Mus musculus Ubqln1, Ubiquilin-1 (entries 1 to 176 of 353)

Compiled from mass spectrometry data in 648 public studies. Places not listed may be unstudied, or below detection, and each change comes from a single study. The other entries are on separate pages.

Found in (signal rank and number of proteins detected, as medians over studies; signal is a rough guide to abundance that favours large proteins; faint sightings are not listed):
- oocytes and preimplantation embryos [no. 120 of 2600 (1 study)]
- intestinal crypts [no. 300 of 4100 (1 study)]
- orthotopic ovarian tumor [no. 160 of 930 (1 study)]
- hepatoma cells [no. 500 of 8600 (1 study)]
- lung adenocarcinoma cells [no. 420 of 5500 (1 study)]
- Renca cells [no. 230 of 920 (1 study)]
- γδT17 cells [no. 640 of 6100 (1 study)]
- gonadal white adipocytes [no. 730 of 7600 (1 study)]
- renal proximal tubule cells [no. 380 of 2000 (1 study)]
- 1-cell embryo [no. 390 of 2000 (2 studies, 280 to 490)]
- granulosa cells [no. 500 of 3200 (1 study)]
- 2-cell embryo [no. 400 of 1800 (2 studies, 310 to 480)]
- femur [no. 740 of 6200 (1 study)]
- pancreatic cancer organoids [no. 690 of 5100 (1 study)]
- neuroblastoma tumor [no. 880 of 8200 (2 studies, 500 to 1300)]
- NCU10K cells [no. 590 of 3600 (1 study)]
- Pfa1 cells [no. 640 of 4100 (1 study)]
- lung fibroblasts [no. 880 of 7100 (1 study)]
- pericytes [no. 750 of 5000 (1 study)]
- 4-cell embryo [no. 450 of 1700 (4 studies, 290 to 1900)]
- embryonic cerebral cortex [no. 850 of 6200 (2 studies, 730 to 980)]
- activated B cells [no. 990 of 7800 (2 studies, 800 to 1200)]
- MutuDC cells [no. 910 of 6400 (1 study)]
- immortalized bone marrow-derived macrophages [no. 770 of 4400 (5 studies, 490 to 3600)]
- forearm bone [no. 930 of 6400 (1 study)]
- retinal progenitor cells [no. 800 of 4700 (1 study)]
- pelvis [no. 920 of 6100 (1 study)]
- Hepa 1-6 cells [no. 920 of 6100 (2 studies, 910 to 940)]
- pancreatic cancer cells [no. 1000 of 7100 (1 study)]
- seminal vesicle [no. 280 of 560 (1 study)]
- blastocyst [no. 780 of 4200 (5 studies, 320 to 2800)]
- morula [no. 610 of 2400 (4 studies, 340 to 2000)]
- neural stem cells [no. 740 of 3600 (4 studies, 640 to 1200)]
- cortical neurons [no. 930 of 5500 (7 studies, 800 to 3600)]
- round spermatids [no. 990 of 6100 (2 studies, 890 to 1100)]
- embryo [no. 930 of 5400 (2 studies, 860 to 1000)]
- corpus callosum [no. 920 of 5100 (2 studies, 570 to 1300)]
- 8-cell embryo [no. 560 of 1900 (4 studies, 460 to 1700)]
- neocortex [no. 930 of 5100 (1 study)]
- metaphase II oocytes [no. 530 of 1600 (1 study)]
- pre-B cells [no. 720 of 3000 (2 studies, 500 to 930)]
- blood progenitor cells [no. 1200 of 8300 (1 study)]
- spleen [no. 1100 of 6300 (12 studies, middle half 890 to 1700)]
- proximal colon [no. 1100 of 5900 (1 study)]
- gastruloids [no. 980 of 5000 (1 study)]
- distal colon [no. 1100 of 6000 (1 study)]
- astrocytes [no. 1200 of 6800 (2 studies, 1000 to 1300)]
- mast cells [no. 1100 of 6600 (1 study)]
- LM3 cells [no. 1100 of 5800 (1 study)]
- Ba/F3 cells [no. 990 of 4900 (3 studies, 980 to 1400)]
- MII oocytes [no. 780 of 3000 (3 studies, 320 to 1100)]
- hippocampal CA pyramidal cell layer [no. 870 of 3800 (1 study)]
- mammary tumor cells [no. 750 of 2800 (2 studies, 490 to 1000)]
- head [no. 1100 of 5800 (1 study)]
- oocytes [no. 650 of 2000 (8 studies, middle half 370 to 1200)]
- pancreatic islets [no. 1100 of 5700 (4 studies, 710 to 1900)]
- pancreatic beta cells [no. 770 of 2700 (2 studies, 400 to 1100)]
- calvarial osteoblasts [no. 1000 of 4800 (1 study)]
- C2C12 myoblasts [no. 620 of 1700 (1 study)]
- bone marrow pro/pre-B cells [no. 970 of 4200 (1 study)]
- spleen T cells [no. 880 of 3300 (1 study)]
- Hoxb8-derived macrophages [no. 1100 of 5100 (2 studies, 900 to 1300)]
- thymus [no. 1400 of 7800 (3 studies, 420 to 1700)]
- ileum [no. 970 of 3800 (2 studies, 900 to 1000)]
- activated splenocytes [no. 1100 of 5000 (1 study)]
- cytotoxic T cells [no. 1300 of 6600 (5 studies, 1200 to 1400)]
- IMG microglial cells [no. 1400 of 7700 (2 studies, 1200 to 1600)]
- dentate gyrus granule cell layer [no. 980 of 3700 (1 study)]
- BV-2 cells [no. 1200 of 6000 (5 studies, 570 to 2600)]
- Neuro-2a cells [no. 1200 of 5200 (4 studies, 1100 to 1300)]
- cortical neurons (Mus musculus with West Nile virus) [no. 1100 of 4800 (1 study)]
- T cells [no. 1200 of 5100 (4 studies, 890 to 1400)]
- intestine [no. 1300 of 6000 (4 studies, 460 to 2500)]
- E0771 cells [no. 1300 of 6000 (1 study)]
- hematopoietic progenitor cells [no. 1400 of 6600 (1 study)]
- bEnd.3 cells [no. 1200 of 5300 (2 studies, 1200 to 1300)]
- Hoxb8 progenitor cells [no. 1200 of 4800 (1 study)]
- AML12 cells [no. 1300 of 5600 (2 studies, 1200 to 1400)]
- cortex [no. 1100 of 4200 (3 studies, 670 to 1600)]
- immortalized macrophages [no. 1200 of 4900 (1 study)]
- hypothalamus [no. 1100 of 3900 (9 studies, middle half 900 to 1200)]
- cortico-hippocampal neurons [no. 1100 of 3800 (1 study)]
- neural progenitor cells [no. 850 of 2400 (3 studies, 600 to 1600)]
- cerebellum [no. 1200 of 4500 (8 studies, middle half 960 to 1600)]
- small cell lung cancer cells [no. 1300 of 5700 (1 study)]
- reticulocytes [no. 800 of 2000 (1 study)]
- mIMCD-3 cells [no. 1300 of 5100 (2 studies, 1200 to 1300)]
- gonadal adipose tissue [no. 1400 of 6400 (1 study)]
- neural retina [no. 1400 of 6200 (2 studies, 1100 to 1800)]
- epididymal white adipose tissue [no. 1300 of 4800 (5 studies, 950 to 1500)]
- testis [no. 1300 of 5200 (9 studies, middle half 1100 to 2400)]
- peritoneal exudate cells [no. 1300 of 4700 (1 study)]
- glomerulus [no. 1400 of 6200 (4 studies, 900 to 3500)]
- CD8+ T cells [no. 1500 of 6500 (15 studies, middle half 1100 to 2300)]
- medial forebrain bundle [no. 700 of 1500 (1 study)]
- subcutaneous white adipose tissue [no. 1400 of 6100 (3 studies, 1000 to 1500)]
- small intestine [no. 1400 of 6000 (2 studies, 960 to 1900)]
- peritoneal macrophages [no. 1500 of 6800 (1 study)]
- hepatocellular carcinoma tumor [no. 610 of 1100 (1 study)]
- brain [no. 1300 of 5000 (40 studies, middle half 1100 to 2100)]
- AML cells [no. 1400 of 5600 (1 study)]
- ovary [no. 1500 of 6900 (2 studies, 840 to 2300)]
- pluripotent stem cells [no. 1600 of 7000 (1 study)]
- embryonic fibroblasts [no. 1300 of 5000 (23 studies, middle half 1100 to 1700)]
- retina [no. 1200 of 4500 (9 studies, middle half 900 to 1800)]
- sciatic nerve [no. 1200 of 3900 (4 studies, 780 to 4000)]
- intestinal epithelial cells [no. 1600 of 7300 (1 study)]
- olfactory bulb [no. 1200 of 3600 (1 study)]
- colonic mucus [no. 750 of 1500 (1 study)]
- fetal liver HSPCs [no. 1200 of 3800 (1 study)]
- stomach [no. 1700 of 7700 (3 studies, 1400 to 2000)]
- thalamus [no. 1400 of 5200 (2 studies, 870 to 1900)]
- bone marrow neutrophils [no. 1200 of 3700 (2 studies, 920 to 1500)]
- sperm [no. 1300 of 4200 (3 studies, 1000 to 3300)]
- preCFU-E bone marrow progenitors [no. 1300 of 4400 (1 study)]
- NIH-3T3 cells [no. 1300 of 4600 (8 studies, middle half 750 to 1600)]
- bone marrow-derived macrophages [no. 1400 of 5100 (11 studies, middle half 1000 to 1900)]
- embryonic stem cells [no. 1400 of 5000 (25 studies, middle half 1000 to 1700)]
- primary myoblasts [no. 1400 of 5000 (2 studies, 980 to 1800)]
- CD4+ T cells [no. 1600 of 6600 (8 studies, middle half 1300 to 2500)]
- ventral mesencephalon [no. 760 of 1500 (1 study)]
- cerebral cortex [no. 1500 of 5600 (12 studies, middle half 1200 to 1800)]
- skin [no. 1000 of 2700 (3 studies, 950 to 1400)]
- marginal zone B cells [no. 1400 of 4900 (1 study)]
- splenic marginal zone B cells [no. 1400 of 4900 (1 study)]
- cardiac outflow tract [no. 1600 of 6200 (1 study)]
- osteoclasts [no. 1200 of 3400 (1 study)]
- large intestine [no. 1800 of 7300 (1 study)]
- bone marrow-derived dendritic cells [no. 1200 of 3200 (1 study)]
- pancreatic epithelial cells [no. 1500 of 5400 (1 study)]
- cortical cultures [no. 1100 of 2700 (2 studies, 76 to 2100)]
- intestinal organoids [no. 1400 of 4600 (3 studies, 1100 to 1500)]
- spermatogonia [no. 1600 of 5900 (2 studies, 1000 to 2200)]
- ventral tegmental area [no. 1200 of 3200 (1 study)]
- Paneth cells [no. 1400 of 4600 (1 study)]
- Paneth cells (Mus musculus with Salmonella enterica) [no. 1400 of 4600 (1 study)]
- KPK cells [no. 1300 of 3700 (1 study)]
- bone marrow-derived macrophages (Mus musculus with Mycobacterium avium) [no. 990 of 2100 (1 study)]
- dentate gyrus [no. 1300 of 3800 (2 studies, 540 to 2100)]
- MPC3 cells [no. 1100 of 2500 (1 study)]
- alveolar type 2 cells [no. 1300 of 3700 (1 study)]
- liver [no. 1500 of 5000 (78 studies, middle half 1100 to 2000)]
- microglia [no. 1700 of 6100 (8 studies, middle half 1400 to 2100)]
- forepaw [no. 1300 of 3500 (1 study)]
- iKras PDAC cells [no. 1600 of 5100 (1 study)]
- LSK hematopoietic stem and progenitor cells [no. 850 of 1500 (1 study)]
- hippocampus [no. 1400 of 4300 (33 studies, middle half 990 to 1600)]
- caudate putamen [no. 840 of 1500 (1 study)]
- hepatocytes [no. 1600 of 5300 (4 studies, 220 to 4800)]
- pancreas [no. 1900 of 7400 (2 studies, 1200 to 2600)]
- lung tumor [no. 1600 of 5000 (2 studies, 1400 to 1800)]
- CT26 cells [no. 1000 of 2100 (1 study)]
- forebrain [no. 1500 of 4700 (2 studies, 1200 to 1900)]
- kidney abscess (Mus musculus with Staphylococcus aureus) [no. 1000 of 2100 (1 study)]
- embryo head [no. 1900 of 7400 (1 study)]
- spinal cord neural stem cells [no. 1600 of 5400 (1 study)]
- back skin [no. 1300 of 3600 (1 study)]
- 3T3-L1 adipocytes [no. 1200 of 3000 (1 study)]
- lineage-negative bone marrow cells [no. 1400 of 4000 (1 study)]
- natural killer cells [no. 1500 of 4600 (2 studies, 770 to 2300)]
- prostate [no. 1300 of 3100 (2 studies, 680 to 1800)]
- spermatocytes [no. 1900 of 7000 (1 study)]
- rectus femoris muscle [no. 1200 of 2700 (1 study)]
- full-grown oocytes [no. 1300 of 3200 (2 studies, 370 to 2200)]
- muscle satellite cells [no. 1200 of 2700 (1 study)]
- reprogrammed hepatocytes [no. 1400 of 3800 (1 study)]
- activated T cells [no. 1100 of 2300 (1 study)]
- muscle stem cells [no. 1800 of 5900 (2 studies, 1100 to 2500)]
- calvaria [no. 1600 of 4600 (1 study)]
- C2C12 myotubes [no. 1400 of 3700 (4 studies, 790 to 1900)]
- GT1-7 cells [no. 1400 of 3700 (1 study)]
- induced regulatory T cells [no. 1500 of 3800 (1 study)]
- Th17 cells [no. 1600 of 4600 (2 studies, 1500 to 1700)]
- B cells [no. 1900 of 6000 (3 studies, 1500 to 2300)]
- bone marrow [no. 2100 of 7600 (2 studies, 1900 to 2400)]
- peripheral nerve [no. 1300 of 2900 (1 study)]